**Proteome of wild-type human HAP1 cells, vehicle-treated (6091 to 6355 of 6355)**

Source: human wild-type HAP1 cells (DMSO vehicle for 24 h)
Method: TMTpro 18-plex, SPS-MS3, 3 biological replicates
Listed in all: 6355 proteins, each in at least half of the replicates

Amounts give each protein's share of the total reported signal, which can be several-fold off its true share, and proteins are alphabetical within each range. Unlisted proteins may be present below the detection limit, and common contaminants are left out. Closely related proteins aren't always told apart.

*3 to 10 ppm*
gene	accession	protein_name
AASDH	Q4L235	Beta-alanine-activating enzyme
ACAD10	Q6JQN1	Acyl-CoA dehydrogenase family member 10
AIRIM	Q9NX04	AFG2-interacting ribosome maturation factor
ALG12	Q9BV10	Dol-P-Man:Man(7)GlcNAc(2)-PP-Dol alpha-1,6-mannosyltransferase
ALG2	Q9H553	Alpha-1,3/1,6-mannosyltransferase ALG2
ALKBH4	Q9NXW9	Alpha-ketoglutarate-dependent dioxygenase alkB homolog 4
ALMS1	Q8TCU4	Centrosome-associated protein ALMS1
AP1S3	Q96PC3	AP-1 complex subunit sigma-3
ARHGEF17	Q96PE2	Rho guanine nucleotide exchange factor 17
ARNT	P27540	Aryl hydrocarbon receptor nuclear translocator
ASB6	Q9NWX5	Ankyrin repeat and SOCS box protein 6
ASL	P04424	Argininosuccinate lyase
ATF2	P15336	Cyclic AMP-dependent transcription factor ATF-2
ATRN	O75882	Attractin
AXIN1	O15169	Axin-1
BCL7A	Q4VC05	B-cell CLL/lymphoma 7 protein family member A
BICC1	Q9H694	Protein bicaudal C homolog 1
BLOC1S5	Q8TDH9	Biogenesis of lysosome-related organelles complex 1 subunit 5
BLTP2	Q14667	Bridge-like lipid transfer protein family member 2
BMP2K	Q9NSY1	BMP-2-inducible protein kinase
BORCS6	Q96GS4	BLOC-1-related complex subunit 6
BRAF	P15056	Serine/threonine-protein kinase B-raf
BRPF3	Q9ULD4	Bromodomain and PHD finger-containing protein 3
BRWD1	Q9NSI6	Bromodomain and WD repeat-containing protein 1
C1orf122	Q6ZSJ8	Uncharacterized protein C1orf122
C2CD2	Q9Y426	C2 domain-containing protein 2
C9orf40	Q8IXQ3	Uncharacterized protein C9orf40
CAB39L	Q9H9S4	Calcium-binding protein 39-like
CCDC117	Q8IWD4	Coiled-coil domain-containing protein 117
CCP110	O43303	Centriolar coiled-coil protein of 110 kDa
CDC42EP2	O14613	Cdc42 effector protein 2
CENPS	Q8N2Z9	Centromere protein S
COA8	Q96IL0	Cytochrome c oxidase assembly factor 8
CRYL1	Q9Y2S2	Lambda-crystallin homolog
CSNK1D	P48730	Casein kinase I isoform delta
DDX59	Q5T1V6	Probable ATP-dependent RNA helicase DDX59
DESI1	Q6ICB0	Desumoylating isopeptidase 1
DGAT1	O75907	Diacylglycerol O-acyltransferase 1
DLX6	P56179	Homeobox protein DLX-6
DNAJB14	Q8TBM8	DnaJ homolog subfamily B member 14
E2F6	O75461	Transcription factor E2F6
EEF1AKMT4-ECE2/EEF1AKMT4	P0DPD8	EEF1AKMT4-ECE2 readthrough transcript protein
ELOVL6	Q9H5J4	Very long chain fatty acid elongase 6
ELP5	Q8TE02	Elongator complex protein 5
ENGASE	Q8NFI3	Cytosolic endo-beta-N-acetylglucosaminidase
EOGT	Q5NDL2	EGF domain-specific O-linked N-acetylglucosamine transferase
FAM124A	Q86V42	Protein FAM124A
FAM204A	Q9H8W3	Protein FAM204A
FAM210B	Q96KR6	Protein FAM210B, mitochondrial
FAM234B	A2RU67	Protein FAM234B
FAR2	Q96K12	Fatty acyl-CoA reductase 2
FBLIM1	Q8WUP2	Filamin-binding LIM protein 1
FBXO28	Q9NVF7	F-box only protein 28
FBXW8	Q8N3Y1	F-box/WD repeat-containing protein 8
FCSK	Q8N0W3	L-fucose kinase
FOXP4	Q8IVH2	Forkhead box protein P4
FRMD4B/FRMD4A	Q9Y2L6	FERM domain-containing protein 4B
FUT11	Q495W5	GDP-fucose protein O-fucosyltransferase 4
GALNS	P34059	N-acetylgalactosamine-6-sulfatase
GALNT13/GALNT1	Q8IUC8	Polypeptide N-acetylgalactosaminyltransferase 13
GALT	P07902	Galactose-1-phosphate uridylyltransferase
GGNBP2	Q9H3C7	Gametogenetin-binding protein 2
GHDC	Q8N2G8	GH3 domain-containing protein
GPATCH2	Q9NW75	G patch domain-containing protein 2
H2AC7/H2AJ/H2AC14/…	P20671	Histone H2A type 1-D
HOXC11/HOXA11/HOXD11	O43248	Homeobox protein Hox-C11
IFRD1	O00458	Interferon-related developmental regulator 1
IFT70A/IFT70B	Q86WT1	Intraflagellar transport protein 70A
ILRUN	Q9H6K1	Protein ILRUN
ING4	Q9UNL4	Inhibitor of growth protein 4
IRAK1	P51617	Interleukin-1 receptor-associated kinase 1
ITPKA/ITPKB	P23677	Inositol-trisphosphate 3-kinase A
KAZN	Q674X7	Kazrin
KCMF1	Q9P0J7	E3 ubiquitin-protein ligase KCMF1
KDM4B	O94953	Lysine-specific demethylase 4B
KLF5	Q13887	Krueppel-like factor 5
KLHL11	Q9NVR0	Kelch-like protein 11
KLHL7	Q8IXQ5	Kelch-like protein 7
KRT18	P05783	Keratin, type I cytoskeletal 18
LDLR	P01130	Low-density lipoprotein receptor
MAD2L1BP	Q15013	MAD2L1-binding protein
MAF1	Q9H063	Repressor of RNA polymerase III transcription MAF1 homolog
MATK	P42679	Megakaryocyte-associated tyrosine-protein kinase
MCRIP2	Q9BUT9	MAPK regulated corepressor interacting protein 2
MEIOC	A2RUB1	Meiosis-specific coiled-coil domain-containing protein MEIOC
MGRN1	O60291	E3 ubiquitin-protein ligase MGRN1
MOB3B	Q86TA1	MOB kinase activator 3B
MRPL34	Q9BQ48	Large ribosomal subunit protein bL34m
MRS2	Q9HD23	Magnesium transporter MRS2 homolog, mitochondrial
MSL3	Q8N5Y2	MSL complex subunit 3
MTFMT	Q96DP5	Methionyl-tRNA formyltransferase, mitochondrial
MTFR2	Q6P444	Mitochondrial fission regulator 2
MTMR10	Q9NXD2	Myotubularin-related protein 10
MTNAP1	Q9BSJ5	Mitochondrial nucleoid-associated protein 1
MYL3/MYL1	P08590	Myosin light chain 3
MYO19	Q96H55	Unconventional myosin-XIX
NEMP1	O14524	Nuclear envelope integral membrane protein 1
NEO1	Q92859	Neogenin
NEURL4	Q96JN8	Neuralized-like protein 4
NFKBIE	O00221	NF-kappa-B inhibitor epsilon
NOTCH1	P46531	Neurogenic locus notch homolog protein 1
NUFIP1	Q9UHK0	FMR1-interacting protein NUFIP1
PACS2	Q86VP3	Phosphofurin acidic cluster sorting protein 2
PCYOX1L	Q8NBM8	Prenylcysteine oxidase 1-like
PDPN	Q86YL7	Podoplanin
PEX12	O00623	Peroxisome assembly protein 12
PHF20	Q9BVI0	PHD finger protein 20
PIP5K1A	Q99755	Phosphatidylinositol 4-phosphate 5-kinase type-1 alpha
PJA2	O43164	E3 ubiquitin-protein ligase Praja-2
POLR2M	Q6EEV4	DNA-directed RNA polymerase II subunit GRINL1A, isoforms 4/5
PRKD3	O94806	Serine/threonine-protein kinase D3
PROSER1	Q86XN7	Proline and serine-rich protein 1
PSRC1	Q6PGN9	Proline/serine-rich coiled-coil protein 1
PWWP3A	Q2TAK8	PWWP domain-containing DNA repair factor 3A
RAP1GAP2	Q684P5	Rap1 GTPase-activating protein 2
RASA2/RASA3	Q15283	Ras GTPase-activating protein 2
RBAK/ZNF12	Q9NYW8	RB-associated KRAB zinc finger protein
RBCK1	Q9BYM8	RanBP-type and C3HC4-type zinc finger-containing protein 1
RGP1	Q92546	RAB6A-GEF complex partner protein 2
RNF7	Q9UBF6	RING-box protein 2
RRAS	P10301	Ras-related protein R-Ras
RUNX2/RUNX3	Q13950	Runt-related transcription factor 2
SAV1	Q9H4B6	Protein salvador homolog 1
SCAMP4	Q969E2	Secretory carrier-associated membrane protein 4
SCAP	Q12770	Sterol regulatory element-binding protein cleavage-activating protein
SDCCAG8	Q86SQ7	Serologically defined colon cancer antigen 8
SEC14L1	Q92503	SEC14-like protein 1
SENP5	Q96HI0	Sentrin-specific protease 5
SGSH	P51688	N-sulphoglucosamine sulphohydrolase
SH2D3A	Q9BRG2	SH2 domain-containing protein 3A
SIPA1	Q96FS4	Signal-induced proliferation-associated protein 1
SIX6/SIX3	O95475	Homeobox protein SIX6
SLC11A2	P49281	Natural resistance-associated macrophage protein 2
SLC25A33	Q9BSK2	Solute carrier family 25 member 33
SLC35B1	P78383	Solute carrier family 35 member B1
SLC35E1	Q96K37	Solute carrier family 35 member E1
SPICE1	Q8N0Z3	Spindle and centriole-associated protein 1
STIL	Q15468	SCL-interrupting locus protein
SVIP	Q8NHG7	Small VCP/p97-interacting protein
TANK	Q92844	TRAF family member-associated NF-kappa-B activator
TARBP1	Q13395	tRNA (guanosine(18)-2'-O)-methyltransferase TARBP1
TBC1D17	Q9HA65	TBC1 domain family member 17
TBCEL	Q5QJ74	Tubulin-specific chaperone cofactor E-like protein
TCEAL3/TCEAL5	Q969E4	Transcription elongation factor A protein-like 3
TEDC1	Q86SX3	Tubulin epsilon and delta complex protein 1
TICRR	Q7Z2Z1	Treslin
TLCD3A	Q8TBR7	TLC domain-containing protein 3A
TMED1	Q13445	Transmembrane emp24 domain-containing protein 1
TMEM120A	Q9BXJ8	Transmembrane protein 120A
TMEM167B	Q9NRX6	Protein kish-B
TMEM179B	Q7Z7N9	Transmembrane protein 179B
TMEM186	Q96B77	Transmembrane protein 186
TMEM63B	Q5T3F8	Mechanosensitive cation channel TMEM63B
TPRA1	Q86W33	Transmembrane protein adipocyte-associated 1
TRAF5	O00463	TNF receptor-associated factor 5
TRAPPC10	P48553	Trafficking protein particle complex subunit 10
TRIOBP	Q9H2D6	TRIO and F-actin-binding protein
TTC14	Q96N46	Tetratricopeptide repeat protein 14
TTC21B	Q7Z4L5	Tetratricopeptide repeat protein 21B
TTC7B	Q86TV6	Tetratricopeptide repeat protein 7B
TTYH1	Q9H313	Protein tweety homolog 1
TUBGCP5	Q96RT8	Gamma-tubulin complex component 5
UBTD2	Q8WUN7	Ubiquitin domain-containing protein 2
UGGT2	Q9NYU1	UDP-glucose:glycoprotein glucosyltransferase 2
UPP1	Q16831	Uridine phosphorylase 1
UVSSA	Q2YD98	UV-stimulated scaffold protein A
VEZT	Q9HBM0	Vezatin
VHL	P40337	von Hippel-Lindau disease tumor suppressor
VMP1	Q96GC9	Vacuole membrane protein 1
WDR13	Q9H1Z4	WD repeat-containing protein 13
XK	P51811	Endoplasmic reticulum membrane adapter protein XK
XPR1	Q9UBH6	Solute carrier family 53 member 1
ZDHHC3	Q9NYG2	Palmitoyltransferase ZDHHC3
ZFYVE21	Q9BQ24	Zinc finger FYVE domain-containing protein 21
ZFYVE26	Q68DK2	Zinc finger FYVE domain-containing protein 26
ZMAT5	Q9UDW3	Zinc finger matrin-type protein 5
ZNF195/KRBOX5/ZNF267	O14628	Zinc finger protein 195
ZNF219	Q9P2Y4	Zinc finger protein 219
ZNF277	Q9NRM2	Zinc finger protein 277

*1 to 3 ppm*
gene	protein_id	description
ABHD17C/ABHD17A	Q6PCB6	Alpha/beta hydrolase domain-containing protein 17C
ABHD6	Q9BV23	Monoacylglycerol lipase ABHD6
AGPAT2	O15120	1-acyl-sn-glycerol-3-phosphate acyltransferase beta
ALG6	Q9Y672	Dolichyl pyrophosphate Man9GlcNAc2 alpha-1,3-glucosyltransferase
ARHGAP40/HS3ST3A1/HS3ST3B1/…	Q5TG30	Rho GTPase-activating protein 40
ATP11B	Q9Y2G3	Phospholipid-transporting ATPase IF
BAD	Q92934	Bcl2-associated agonist of cell death
BLOC1S4	Q9NUP1	Biogenesis of lysosome-related organelles complex 1 subunit 4
CADM4	Q8NFZ8	Cell adhesion molecule 4
CAMKMT	Q7Z624	Calmodulin-lysine N-methyltransferase
CASP8AP2	Q9UKL3	CASP8-associated protein 2
CCDC174	Q6PII3	Coiled-coil domain-containing protein 174
CCDC90B	Q9GZT6	Coiled-coil domain-containing protein 90B, mitochondrial
CDK16/CDK18	Q00536	Cyclin-dependent kinase 16
CENPP	Q6IPU0	Centromere protein P
CIP2A	Q8TCG1	Protein CIP2A
CLCN7	P51798	H(+)/Cl(-) exchange transporter 7
CNTRL	Q7Z7A1	Centriolin
COMMD5	Q9GZQ3	COMM domain-containing protein 5
DNAJC6	O75061	Auxilin
DTWD1	Q8N5C7	tRNA-uridine aminocarboxypropyltransferase 1
FAM111A	Q96PZ2	Serine protease FAM111A
FGFR3/FGFR1	P22607	Fibroblast growth factor receptor 3
H1-6	P22492	Histone H1t
H2AC25/H2AC4/H2AC6	Q7L7L0	Histone H2A type 3
H2BC26/H2BK1	Q8N257	Histone H2B type 3-B
HAPSTR2/HAPSTR1	A0A7P0TBJ1	HUWE1-associated protein modifying stress responses 2
ISCA2	Q86U28	Iron-sulfur cluster assembly 2 homolog, mitochondrial
ITGA2	P17301	Integrin alpha-2
LIMK2	P53671	LIM domain kinase 2
LRCH3	Q96II8	DISP complex protein LRCH3
MANBA	O00462	Beta-mannosidase
MAPK8IP3	Q9UPT6	C-Jun-amino-terminal kinase-interacting protein 3
METTL9	Q9H1A3	Protein-L-histidine N-pros-methyltransferase
MRPL18	Q9H0U6	Large ribosomal subunit protein uL18m
MTHFD2L	Q9H903	Bifunctional methylenetetrahydrofolate dehydrogenase/cyclohydrolase 2, mitochondrial
NDOR1	Q9UHB4	NADPH-dependent diflavin oxidoreductase 1
PBXIP1	Q96AQ6	Pre-B-cell leukemia transcription factor-interacting protein 1
PDE4DIP	Q5VU43	Myomegalin
PDLIM3	Q53GG5	PDZ and LIM domain protein 3
PEX10	O60683	Peroxisome biogenesis factor 10
PEX16	Q9Y5Y5	Peroxisomal membrane protein PEX16
PHF21B	Q96EK2	PHD finger protein 21B
PIAS2/PIAS3	O75928	E3 SUMO-protein ligase PIAS2
PIGW	Q7Z7B1	Glucosaminyl-phosphatidylinositol-acyltransferase PIGW
PLXND1	Q9Y4D7	Plexin-D1
POLK	Q9UBT6	DNA polymerase kappa
POTEE/POTEF/POTEI/…	Q6S8J3	POTE ankyrin domain family member E
PPFIA3	O75145	Liprin-alpha-3
PPP3CB	P16298	Serine/threonine-protein phosphatase 2B catalytic subunit beta isoform
PRKX/PRKY	P51817	cAMP-dependent protein kinase catalytic subunit PRKX
PTPRS	Q13332	Receptor-type tyrosine-protein phosphatase S
RAB22A	Q9UL26	Ras-related protein Rab-22A
RAB33B/RAB33A	Q9H082	Ras-related protein Rab-33B
RAB40C	Q96S21	Ras-related protein Rab-40C
RABIF	P47224	Guanine nucleotide exchange factor MSS4
RFX3/RFX2	P48380	Transcription factor RFX3
RPS6KA4	O75676	Ribosomal protein S6 kinase alpha-4
SALL3/SALL1	Q9BXA9	Sal-like protein 3
SCNM1	Q9BWG6	Sodium channel modifier 1
SLC12A9	Q9BXP2	Solute carrier family 12 member 9
SLC25A30/SLC25A14	Q5SVS4	Kidney mitochondrial carrier protein 1
SNAPC3	Q92966	snRNA-activating protein complex subunit 3
SORL1	Q92673	Sortilin-related receptor
STARD3NL	O95772	STARD3 N-terminal-like protein
TAB2	Q9NYJ8	TGF-beta-activated kinase 1 and MAP3K7-binding protein 2
TMEM9B	Q9NQ34	Transmembrane protein 9B
TNFRSF10B	O14763	Tumor necrosis factor receptor superfamily member 10B
TNRC6A/TNRC6C	Q8NDV7	Trinucleotide repeat-containing gene 6A protein
TRIM5	Q9C035	Tripartite motif-containing protein 5
TVP23C/TVP23B	Q96ET8	Golgi apparatus membrane protein TVP23 homolog C
USP32/USP6	Q8NFA0	Ubiquitin carboxyl-terminal hydrolase 32
WDR24	Q96S15	GATOR2 complex protein WDR24
WNK3	Q9BYP7	Serine/threonine-protein kinase WNK3
ZC3H3	Q8IXZ2	Zinc finger CCCH domain-containing protein 3
ZHX2	Q9Y6X8	Zinc fingers and homeoboxes protein 2
ZNF468/ZNF28	Q5VIY5	Zinc finger protein 468
ZNF581	Q9P0T4	Zinc finger protein 581
ZXDC	Q2QGD7	Zinc finger protein ZXDC

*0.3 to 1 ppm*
gene	protein_id	protein_name
C4B/C4A	P0C0L5	Complement C4-B
DHX34	Q14147	Probable ATP-dependent RNA helicase DHX34
EPHB2	P29323	Ephrin type-B receptor 2
PANK3	Q9H999	Pantothenate kinase 3
PRKCZ	Q05513	Protein kinase C zeta type
TFAP2A/TFAP2B/TFAP2E	P05549	Transcription factor AP-2-alpha
UXS1	Q8NBZ7	UDP-glucuronic acid decarboxylase 1